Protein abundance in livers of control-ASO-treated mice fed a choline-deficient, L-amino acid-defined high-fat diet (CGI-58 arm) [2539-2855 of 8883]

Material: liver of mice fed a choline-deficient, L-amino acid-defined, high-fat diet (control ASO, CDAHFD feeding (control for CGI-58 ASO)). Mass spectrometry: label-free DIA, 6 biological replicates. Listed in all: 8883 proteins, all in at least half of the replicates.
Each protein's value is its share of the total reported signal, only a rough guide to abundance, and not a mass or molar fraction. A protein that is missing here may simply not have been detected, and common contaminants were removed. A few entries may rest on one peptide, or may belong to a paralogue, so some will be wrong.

| rank | symbol | protein name | amount (ppm) |
| --- | --- | --- | --- |
| 2539 | Fbxo6 | F-box only protein 6 | 22 |
| 2540 | Vps45 | Vacuolar protein sorting-associated protein 45 | 22 |
| 2541 | Ppp2r2a | Serine/threonine-protein phosphatase 2A 55 kDa regulatory subunit B alpha isoform | 22 |
| 2542 | Rsl1d1 | Ribosomal L1 domain-containing protein 1 | 22 |
| 2543 | Psen1/Psen2 | Presenilin-1 | 22 |
| 2544 | Snrnp40 | U5 small nuclear ribonucleoprotein 40 kDa protein | 22 |
| 2545 | Wasl | Actin nucleation-promoting factor WASL | 22 |
| 2546 | Mrpl28 | Large ribosomal subunit protein bL28m | 22 |
| 2547 | Dnajb12 | DnaJ homolog subfamily B member 12 | 22 |
| 2548 | Tomm34 | Mitochondrial import receptor subunit TOM34 | 22 |
| 2549 | Cdc42bpb | Serine/threonine-protein kinase MRCK beta | 22 |
| 2550 | Safb2 | Scaffold attachment factor B2 | 22 |
| 2551 | Ddx46 | Probable ATP-dependent RNA helicase DDX46 | 22 |
| 2552 | Prpf31 | U4/U6 small nuclear ribonucleoprotein Prp31 | 22 |
| 2553 | Acss3 | Acyl-CoA synthetase short-chain family member 3, mitochondrial | 22 |
| 2554 | Mrpl17 | Large ribosomal subunit protein bL17m | 22 |
| 2555 | Cd163 | Scavenger receptor cysteine-rich type 1 protein M130 | 22 |
| 2556 | Tars2 | Threonine--tRNA ligase, mitochondrial | 22 |
| 2557 | Gorasp2 | Golgi reassembly-stacking protein 2 | 22 |
| 2558 | Odr4 | Protein odr-4 homolog | 22 |
| 2559 | Numa1 | Nuclear mitotic apparatus protein 1 | 22 |
| 2560 | Zc3hav1 | Zinc finger CCCH-type antiviral protein 1 | 22 |
| 2561 | Ogfr | Opioid growth factor receptor | 22 |
| 2562 | Ndufaf1 | Complex I intermediate-associated protein 30, mitochondrial | 22 |
| 2563 | Fdft1 | Squalene synthase | 22 |
| 2564 | Stxbp3 | Syntaxin-binding protein 3 | 22 |
| 2565 | Pck2 | Phosphoenolpyruvate carboxykinase [GTP], mitochondrial | 22 |
| 2566 | Csnk2a2 | Casein kinase II subunit alpha' | 22 |
| 2567 | Enpp1 | Ectonucleotide pyrophosphatase/phosphodiesterase family member 1 | 22 |
| 2568 | Tbc1d15 | TBC1 domain family member 15 | 22 |
| 2569 | Ergic3 | Endoplasmic reticulum-Golgi intermediate compartment protein 3 | 22 |
| 2570 | Atp6v1h | V-type proton ATPase subunit H | 22 |
| 2571 | mt-Co3 | Cytochrome c oxidase subunit 3 | 22 |
| 2572 | Kng2 | HMW kininogen-II | 22 |
| 2573 | Rabif | Guanine nucleotide exchange factor MSS4 | 22 |
| 2574 | Mfn2 | Mitofusin-2 | 22 |
| 2575 | Map2k3 | Dual specificity mitogen-activated protein kinase kinase 3 | 22 |
| 2576 | Csnk2a1 | Casein kinase II subunit alpha | 22 |
| 2577 | Chchd1 | Small ribosomal subunit protein mS37 | 22 |
| 2578 | Apcs | Serum amyloid P-component | 22 |
| 2579 | Chkb | Choline/ethanolamine kinase | 22 |
| 2580 | Igkv17-121 | Immunoglobulin kappa variable 17-127 | 22 |
| 2581 | Tex264 | Testis-expressed protein 264 homolog | 22 |
| 2582 | Slc7a2 | Cationic amino acid transporter 2 | 22 |
| 2583 | Tmem43 | Transmembrane protein 43 | 22 |
| 2584 | Napsa | Napsin-A | 21 |
| 2585 | Kank2 | KN motif and ankyrin repeat domain-containing protein 2 | 21 |
| 2586 | Tmbim6 | Bax inhibitor 1 | 21 |
| 2587 | Igkv10-96 | Ig kappa chain V-V region NQ5-89.4 | 21 |
| 2588 | Map7 | Ensconsin | 21 |
| 2589 | Naa25 | N-alpha-acetyltransferase 25, NatB auxiliary subunit | 21 |
| 2590 | Hspb1 | Heat shock protein beta-1 | 21 |
| 2591 | Usp39 | Ubiquitin carboxyl-terminal hydrolase 39 | 21 |
| 2592 | Bid | BH3-interacting domain death agonist | 21 |
| 2593 | Tpr | Nucleoprotein TPR | 21 |
| 2594 | Mrps31 | Small ribosomal subunit protein mS31 | 21 |
| 2595 | S100a4 | Protein S100-A4 | 21 |
| 2596 | Lsm8 | U6 snRNA-associated Sm-like protein LSm8 | 21 |
| 2597 | Fmo4 | Dimethylaniline monooxygenase [N-oxide-forming] 4 | 21 |
| 2598 | Alg8 | Dolichyl pyrophosphate Glc1Man9GlcNAc2 alpha-1,3-glucosyltransferase | 21 |
| 2599 | Nup98 | Nuclear pore complex protein Nup98-Nup96 | 21 |
| 2600 | Sirt2 | NAD-dependent protein deacetylase sirtuin-2 | 21 |
| 2601 | Hectd1 | E3 ubiquitin-protein ligase HECTD1 | 21 |
| 2602 | Mib1 | E3 ubiquitin-protein ligase MIB1 | 21 |
| 2603 | Sdhaf4 | Succinate dehydrogenase assembly factor 4, mitochondrial | 21 |
| 2604 | Itih3 | Inter-alpha-trypsin inhibitor heavy chain H3 | 21 |
| 2605 | Smarca1/Smarca5 | SWI/SNF-related matrix-associated actin-dependent regulator of chromatin subfamily A member 1 | 21 |
| 2606 | Fhl1 | Four and a half LIM domains protein 1 | 21 |
| 2607 | Mrpl39 | Large ribosomal subunit protein mL39 | 21 |
| 2608 | Asns | Asparagine synthetase [glutamine-hydrolyzing] | 21 |
| 2609 | Yars2 | Tyrosine--tRNA ligase, mitochondrial | 21 |
| 2610 | Camk2d | Calcium/calmodulin-dependent protein kinase type II subunit delta | 21 |
| 2611 | Hpcal1 | Hippocalcin-like protein 1 | 21 |
| 2612 | Ttll12 | Tubulin--tyrosine ligase-like protein 12 | 21 |
| 2613 | Fubp3 | Far upstream element (FUSE) binding protein 3 | 21 |
| 2614 | Htatsf1 | 17S U2 SnRNP complex component HTATSF1 | 21 |
| 2615 | Ampd2 | AMP deaminase 2 | 21 |
| 2616 | Lpin1 | Phosphatidate phosphatase LPIN1 | 21 |
| 2617 | Ctss | Cathepsin S | 21 |
| 2618 | Lrrc40 | Leucine-rich repeat-containing protein 40 | 21 |
| 2619 | Smc3 | Structural maintenance of chromosomes protein 3 | 21 |
| 2620 | Mrpl15 | Large ribosomal subunit protein uL15m | 21 |
| 2621 | Eef1e1 | Eukaryotic translation elongation factor 1 epsilon-1 | 21 |
| 2622 | Pcmtd1 | Protein-L-isoaspartate O-methyltransferase domain-containing protein 1 | 21 |
| 2623 | Commd10 | COMM domain-containing protein 10 | 21 |
| 2624 | Abhd3 | Phospholipase ABHD3 | 21 |
| 2625 | Serpinf1 | Pigment epithelium-derived factor | 21 |
| 2626 | Eps15 | Epidermal growth factor receptor substrate 15 | 21 |
| 2627 | Mrpl4 | Large ribosomal subunit protein uL4m | 21 |
| 2628 | Safb | Scaffold attachment factor B1 | 21 |
| 2629 | Isyna1 | Inositol-3-phosphate synthase 1 | 21 |
| 2630 | Oas1a | 2'-5'-oligoadenylate synthase 1A | 21 |
| 2631 | Tstd3 | Thiosulfate sulfurtransferase/rhodanese-like domain-containing protein 3 | 21 |
| 2632 | Hspa13 | Heat shock 70 kDa protein 13 | 21 |
| 2633 | Fhip2a | FHF complex subunit HOOK interacting protein 2A | 21 |
| 2634 | Os9 | Protein OS-9 | 21 |
| 2635 | Oga | Protein O-GlcNAcase | 21 |
| 2636 | Epb42 | Protein 4.2 | 21 |
| 2637 | Dnajc25 | DnaJ homolog subfamily C member 25 | 21 |
| 2638 | Scfd2 | Sec1 family domain-containing protein 2 | 21 |
| 2639 | Mob4 | MOB-like protein phocein | 21 |
| 2640 | Lzic | Protein LZIC | 21 |
| 2641 | Ube2z | Ubiquitin-conjugating enzyme E2 Z | 21 |
| 2642 | Stk24 | Serine/threonine-protein kinase 24 | 21 |
| 2643 | Glyr1 | Cytokine-like nuclear factor N-PAC | 21 |
| 2644 | Trnt1 | CCA tRNA nucleotidyltransferase 1, mitochondrial | 21 |
| 2645 | B3gat3 | Galactosylgalactosylxylosylprotein 3-beta-glucuronosyltransferase 3 | 21 |
| 2646 | Ermp1 | Endoplasmic reticulum metallopeptidase 1 | 21 |
| 2647 | Paqr9 | Membrane progesterone receptor epsilon | 21 |
| 2648 | Ptpn1 | Tyrosine-protein phosphatase non-receptor type 1 | 21 |
| 2649 | Smap1 | Stromal membrane-associated protein 1 | 20 |
| 2650 | Dpt | Dermatopontin | 20 |
| 2651 | Mrpl18 | Large ribosomal subunit protein uL18m | 20 |
| 2652 | Nckap1 | Nck-associated protein 1 | 20 |
| 2653 | Mrpl24 | Large ribosomal subunit protein uL24m | 20 |
| 2654 | Dusp3 | Dual specificity protein phosphatase 3 | 20 |
| 2655 | Marchf5 | E3 ubiquitin-protein ligase MARCHF5 | 20 |
| 2656 | Ube3a | Ubiquitin-protein ligase E3A | 20 |
| 2657 | Sod3 | Extracellular superoxide dismutase [Cu-Zn] | 20 |
| 2658 | Emd | Emerin | 20 |
| 2659 | Pex16 | Peroxisomal membrane protein PEX16 | 20 |
| 2660 | Pf4 | Platelet factor 4 | 20 |
| 2661 | Gpcpd1 | Glycerophosphocholine phosphodiesterase GPCPD1 | 20 |
| 2662 | Selenop | Selenoprotein P | 20 |
| 2663 | Rabl3 | Rab-like protein 3 | 20 |
| 2664 | Trim14 | Tripartite motif-containing protein 14 | 20 |
| 2665 | Vnn3 | Vascular non-inflammatory molecule 3 | 20 |
| 2666 | Cnot1 | CCR4-NOT transcription complex subunit 1 | 20 |
| 2667 | Ang | Angiogenin | 20 |
| 2668 | Tiprl | TIP41-like protein | 20 |
| 2669 | Nnmt | Nicotinamide N-methyltransferase | 20 |
| 2670 | Hcfc1 | Host cell factor 1 | 20 |
| 2671 | Vps26c | Vacuolar protein sorting-associated protein 26C | 20 |
| 2672 | Uba7 | Ubiquitin-like modifier-activating enzyme 7 | 20 |
| 2673 | Tbrg4 | FAST kinase domain-containing protein 4 | 20 |
| 2674 | Mrpl46 | Large ribosomal subunit protein mL46 | 20 |
| 2675 | Mta2 | Metastasis-associated protein MTA2 | 20 |
| 2676 | Tmx2 | Thioredoxin-related transmembrane protein 2 | 20 |
| 2677 | Tmem254 | Transmembrane protein 254 | 20 |
| 2678 | Sp100 | Nuclear autoantigen Sp-100 | 20 |
| 2679 | Rbpms2 | RNA-binding protein with multiple splicing 2 | 20 |
| 2680 | Top2b | DNA topoisomerase 2-beta | 20 |
| 2681 | Masp1 | Mannan-binding lectin serine protease 1 | 20 |
| 2682 | Klhdc7a | Kelch domain-containing protein 7A | 20 |
| 2683 | Rbm39 | RNA-binding protein 39 | 20 |
| 2684 | Pex26 | Peroxisome assembly protein 26 | 20 |
| 2685 | Nid1 | Nidogen-1 | 20 |
| 2686 | Mocs3 | Adenylyltransferase and sulfurtransferase MOCS3 | 20 |
| 2687 | Ago2/Ago3/Ago1 | Protein argonaute-2 | 20 |
| 2688 | Atp5mj | ATP synthase F(0) complex subunit j, mitochondrial | 20 |
| 2689 | Ddx23 | RNA helicase | 20 |
| 2690 | Dennd4c | DENN domain-containing protein 4C | 20 |
| 2691 | Lmf2 | Lipase maturation factor 2 | 20 |
| 2692 | Chmp3 | Charged multivesicular body protein 3 | 20 |
| 2693 | Grb7 | Growth factor receptor-bound protein 7 | 20 |
| 2694 | Nudt4/Nudt10/Nudt11 | Diphosphoinositol polyphosphate phosphohydrolase 2 | 20 |
| 2695 | Arhgap17 | Rho GTPase-activating protein 17 | 20 |
| 2696 | Vkorc1l1 | Vitamin K epoxide reductase complex subunit 1-like protein 1 | 20 |
| 2697 | Brox | BRO1 domain-containing protein BROX | 20 |
| 2698 | Snap29 | Synaptosomal-associated protein 29 | 20 |
| 2699 | Iscu | Iron-sulfur cluster assembly enzyme ISCU | 20 |
| 2700 | Nid2 | Nidogen-2 | 20 |
| 2701 | Smarcc2 | SWI/SNF complex subunit SMARCC2 | 20 |
| 2702 | Mtnd5 | NADH-ubiquinone oxidoreductase chain 5 | 20 |
| 2703 | Dync1li1 | Cytoplasmic dynein 1 light intermediate chain 1 | 20 |
| 2704 | Gmpr2 | GMP reductase 2 | 20 |
| 2705 | Rpa1 | Replication protein A 70 kDa DNA-binding subunit | 20 |
| 2706 | Ppil1 | Peptidyl-prolyl cis-trans isomerase-like 1 | 20 |
| 2707 | Ablim3 | Actin-binding LIM protein 3 | 20 |
| 2708 | Mapk3 | Mitogen-activated protein kinase 3 | 20 |
| 2709 | St3gal1 | CMP-N-acetylneuraminate-beta-galactosamide-alpha-2,3-sialyltransferase 1 | 20 |
| 2710 | Thbs1 | Thrombospondin-1 | 20 |
| 2711 | Enpp4 | Bis(5'-adenosyl)-triphosphatase enpp4 | 20 |
| 2712 | Exoc4 | Exocyst complex component 4 | 20 |
| 2713 | Denr | Density-regulated protein | 20 |
| 2714 | Esyt2 | Extended synaptotagmin-2 | 20 |
| 2715 | Larp1b | La ribonucleoprotein domain family, member 1B | 20 |
| 2716 | Faf1 | FAS-associated factor 1 | 20 |
| 2717 | Epb41l4b | Band 4.1-like protein 4B | 20 |
| 2718 | Ciapin1 | Anamorsin | 20 |
| 2719 | Sil1 | Nucleotide exchange factor SIL1 | 20 |
| 2720 | Tnxb | Tenascin XB | 20 |
| 2721 | Fn3k | Fructosamine-3-kinase | 20 |
| 2722 | Tsg101 | Tumor susceptibility gene 101 protein | 20 |
| 2723 | Golph3 | Golgi phosphoprotein 3 | 20 |
| 2724 | Pcnp | PEST proteolytic signal-containing nuclear protein | 20 |
| 2725 | Coq5 | 2-methoxy-6-polyprenyl-1,4-benzoquinol methylase, mitochondrial | 20 |
| 2726 | Mcm5 | DNA replication licensing factor MCM5 | 20 |
| 2727 | Usp15 | Ubiquitin carboxyl-terminal hydrolase 15 | 20 |
| 2728 | Cenpv | Centromere protein V | 20 |
| 2729 | Cd5l | CD5 antigen-like | 20 |
| 2730 | Nudt8 | Mitochondrial coenzyme A diphosphatase NUDT8 | 20 |
| 2731 | Rps6ka3/Rps6ka1/Rps6ka2 | Ribosomal protein S6 kinase alpha-3 | 20 |
| 2732 | Pnn | Pinin | 20 |
| 2733 | Engase | Cytosolic endo-beta-N-acetylglucosaminidase | 20 |
| 2734 | Tnpo3 | Transportin-3 | 20 |
| 2735 | Lsm2 | U6 snRNA-associated Sm-like protein LSm2 | 19 |
| 2736 | Adam10 | Disintegrin and metalloproteinase domain-containing protein 10 | 19 |
| 2737 | Calr4 | Calreticulin | 19 |
| 2738 | Cab39l/Cab39 | Calcium-binding protein 39-like | 19 |
| 2739 | Phlda1 | Pleckstrin homology-like domain family A member 1 | 19 |
| 2740 | Vac14 | Protein VAC14 homolog | 19 |
| 2741 | Mycbp | c-Myc-binding protein | 19 |
| 2742 | S100a8 | Protein S100-A8 | 19 |
| 2743 | Mrpl9 | Large ribosomal subunit protein bL9m | 19 |
| 2744 | Lancl2 | LanC-like protein 2 | 19 |
| 2745 | Lgals8 | Galectin-8 | 19 |
| 2746 | Timmdc1 | Complex I assembly factor TIMMDC1, mitochondrial | 19 |
| 2747 | Osbpl11 | Oxysterol-binding protein-related protein 11 | 19 |
| 2748 | Prkab1 | 5'-AMP-activated protein kinase subunit beta-1 | 19 |
| 2749 | Siae | Sialate O-acetylesterase | 19 |
| 2750 | Ythdf3/Ythdf1 | YTH domain-containing family protein 3 | 19 |
| 2751 | Nagk | N-acetyl-D-glucosamine kinase | 19 |
| 2752 | P06344 | H-2 class II histocompatibility antigen, A-U beta chain | 19 |
| 2753 | Usp24 | Ubiquitin carboxyl-terminal hydrolase 24 | 19 |
| 2754 | Usp4 | Ubiquitin carboxyl-terminal hydrolase 4 | 19 |
| 2755 | Mrpl41 | Large ribosomal subunit protein mL41 | 19 |
| 2756 | Dnlz | DNL-type zinc finger protein | 19 |
| 2757 | Lsm4 | U6 snRNA-associated Sm-like protein LSm4 | 19 |
| 2758 | Clec3b | Tetranectin | 19 |
| 2759 | Atp6v1d | V-type proton ATPase subunit D | 19 |
| 2760 | Stat2 | Signal transducer and activator of transcription 2 | 19 |
| 2761 | Adpgk | ADP-dependent glucokinase | 19 |
| 2762 | Slc3a2 | Amino acid transporter heavy chain SLC3A2 | 19 |
| 2763 | Prrc2a | Protein PRRC2A | 19 |
| 2764 | Pfkm | ATP-dependent 6-phosphofructokinase, muscle type | 19 |
| 2765 | Rex1bd | Required for excision 1-B domain-containing protein | 19 |
| 2766 | Ccdc124 | Coiled-coil domain-containing protein 124 | 19 |
| 2767 | Tubg1 | Tubulin gamma-1 chain | 19 |
| 2768 | Mapre1 | Microtubule-associated protein RP/EB family member 1 | 19 |
| 2769 | Sfxn5 | Sideroflexin-5 | 19 |
| 2770 | Nadsyn1 | Glutamine-dependent NAD(+) synthetase | 19 |
| 2771 | Trmt112 | Multifunctional methyltransferase subunit TRM112-like protein | 19 |
| 2772 | Igkv8-30 | Immunoglobulin kappa chain variable 8-30 | 19 |
| 2773 | Cyp20a1 | Cytochrome P450 20A1 | 19 |
| 2774 | Fabp7 | Fatty acid-binding protein, brain | 19 |
| 2775 | Sigmar1 | Sigma non-opioid intracellular receptor 1 | 19 |
| 2776 | Itsn2 | Intersectin-2 | 19 |
| 2777 | Ndrg1 | Protein NDRG1 | 19 |
| 2778 | Tsfm | Elongation factor Ts, mitochondrial | 19 |
| 2779 | Ppm1f | Protein phosphatase 1F | 19 |
| 2780 | Pea15 | Astrocytic phosphoprotein PEA-15 | 19 |
| 2781 | Rusf1 | RUS family member 1 | 19 |
| 2782 | Surf1 | Surfeit locus protein 1 | 19 |
| 2783 | Abcb8 | Mitochondrial potassium channel ATP-binding subunit | 19 |
| 2784 | Masp2 | Mannan-binding lectin serine protease 2 | 19 |
| 2785 | Nqo1 | NAD(P)H dehydrogenase [quinone] 1 | 19 |
| 2786 | Nlrx1 | NLR family member X1 | 19 |
| 2787 | Serpina3m/Serpina3c | Serine protease inhibitor A3M | 19 |
| 2788 | Psip1 | PC4 and SFRS1-interacting protein | 19 |
| 2789 | Tapt1 | Transmembrane anterior posterior transformation protein 1 | 19 |
| 2790 | Grsf1 | G-rich sequence factor 1 | 19 |
| 2791 | Cyp4a12b | Cytochrome P450 4A12B | 19 |
| 2792 | Pxn | Paxillin | 19 |
| 2793 | Abhd15 | Protein ABHD15 | 19 |
| 2794 | Mrpl43 | Large ribosomal subunit protein mL43 | 19 |
| 2795 | Bles03 | UPF0696 protein C11orf68 homolog | 19 |
| 2796 | Gbp7 | Guanylate-binding protein 7 | 19 |
| 2797 | Myo3b | Myosin-IIIb | 19 |
| 2798 | Tysnd1 | Peroxisomal leader peptide-processing protease | 19 |
| 2799 | Apof | Apolipoprotein F | 19 |
| 2800 | Supt16h | FACT complex subunit SPT16 | 19 |
| 2801 | Hscb | Iron-sulfur cluster co-chaperone protein HscB | 19 |
| 2802 | Lpin2 | Phosphatidate phosphatase LPIN2 | 19 |
| 2803 | Dhx29 | ATP-dependent RNA helicase DHX29 | 19 |
| 2804 | Adss1 | Adenylosuccinate synthetase isozyme 1 | 19 |
| 2805 | Itm2b | Integral membrane protein 2B | 19 |
| 2806 | Thoc1 | THO complex subunit 1 | 19 |
| 2807 | Marcksl1 | MARCKS-related protein | 19 |
| 2808 | Rpa2 | Replication protein A 32 kDa subunit | 19 |
| 2809 | Reep5 | Receptor expression-enhancing protein 5 | 19 |
| 2810 | Usp7 | Ubiquitin carboxyl-terminal hydrolase 7 | 19 |
| 2811 | Alas1 | 5-aminolevulinate synthase, non-specific, mitochondrial | 18 |
| 2812 | Fam210b | Protein FAM210B, mitochondrial | 18 |
| 2813 | Spg7 | Mitochondrial inner membrane m-AAA protease component paraplegin | 18 |
| 2814 | Nemf | Ribosome quality control complex subunit NEMF | 18 |
| 2815 | Myo1e | Unconventional myosin-Ie | 18 |
| 2816 | Msrb2 | Methionine-R-sulfoxide reductase B2, mitochondrial | 18 |
| 2817 | Stub1 | E3 ubiquitin-protein ligase CHIP | 18 |
| 2818 | Ighg3 | Ig gamma-3 chain C region | 18 |
| 2819 | Npl | N-acetylneuraminate lyase | 18 |
| 2820 | Cyp17a1 | Steroid 17-alpha-hydroxylase/17,20 lyase | 18 |
| 2821 | Ggact | Gamma-glutamylaminecyclotransferase | 18 |
| 2822 | Slc35d1 | Nucleotide sugar transporter SLC35D1 | 18 |
| 2823 | Abhd4 | (Lyso)-N-acylphosphatidylethanolamine lipase | 18 |
| 2824 | Smpdl3a | Cyclic GMP-AMP phosphodiesterase SMPDL3A | 18 |
| 2825 | Cdipt | CDP-diacylglycerol--inositol 3-phosphatidyltransferase | 18 |
| 2826 | Mrps16 | Small ribosomal subunit protein bS16m | 18 |
| 2827 | Hdac1 | Histone deacetylase 1 | 18 |
| 2828 | Cnpy4 | Protein canopy homolog 4 | 18 |
| 2829 | Mfap4 | Microfibril-associated glycoprotein 4 | 18 |
| 2830 | Mrpl19 | Large ribosomal subunit protein bL19m | 18 |
| 2831 | Fgl1 | Fibrinogen-like protein 1 | 18 |
| 2832 | Tjp2 | Tight junction protein 2 | 18 |
| 2833 | Psmb9 | Proteasome subunit beta type-9 | 18 |
| 2834 | Ppm1g | Protein phosphatase 1G | 18 |
| 2835 | Gfm2 | Ribosome-releasing factor 2, mitochondrial | 18 |
| 2836 | Eny2 | Transcription and mRNA export factor ENY2 | 18 |
| 2837 | Clec4g | C-type lectin domain family 4 member G | 18 |
| 2838 | Pex11g | Peroxisomal membrane protein 11C | 18 |
| 2839 | Zbtb20 | Zinc finger and BTB domain-containing protein 20 | 18 |
| 2840 | Kpna6 | Importin subunit alpha-7 | 18 |
| 2841 | Pank1 | Pantothenate kinase 1 | 18 |
| 2842 | Hbs1l | HBS1-like protein | 18 |
| 2843 | Aurkaip1 | Small ribosomal subunit protein mS38 | 18 |
| 2844 | Lsm6 | U6 snRNA-associated Sm-like protein LSm6 | 18 |
| 2845 | Atp1b3 | Sodium/potassium-transporting ATPase subunit beta-3 | 18 |
| 2846 | Mtus1 | Microtubule-associated tumor suppressor 1 homolog | 18 |
| 2847 | Afm | Afamin | 18 |
| 2848 | Pfdn4 | Prefoldin subunit 4 | 18 |
| 2849 | Atp6ap1 | V-type proton ATPase subunit S1 | 18 |
| 2850 | Amy2a5/Amy1 | Pancreatic alpha-amylase 2a5 | 18 |
| 2851 | Hnrnpll | Heterogeneous nuclear ribonucleoprotein L-like | 18 |
| 2852 | Ctdsp1 | Carboxy-terminal domain RNA polymerase II polypeptide A small phosphatase 1 | 18 |
| 2853 | Baiap2 | BAR/IMD domain-containing adapter protein 2 | 18 |
| 2854 | Mrpl14 | Large ribosomal subunit protein uL14m | 18 |
| 2855 | Rprd1b | Regulation of nuclear pre-mRNA domain-containing protein 1B | 18 |